## Caenorhabditis elegans tyr-2 (TYRosinase)

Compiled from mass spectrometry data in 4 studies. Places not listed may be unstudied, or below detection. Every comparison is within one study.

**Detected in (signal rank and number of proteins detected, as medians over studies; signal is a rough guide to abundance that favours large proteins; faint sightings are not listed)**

- young adult: no. 2300 of 5200 (2 studies, 1700 to 3000)

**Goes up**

- ptl-1(ok621) knockout vs wild type [whole adult Caenorhabditis elegans worms at day 2]: 2.5-fold (n=3)
- vhl-1(ok161) mutant vs wild type [young adult Caenorhabditis elegans worms]: 6.7-fold (n=3)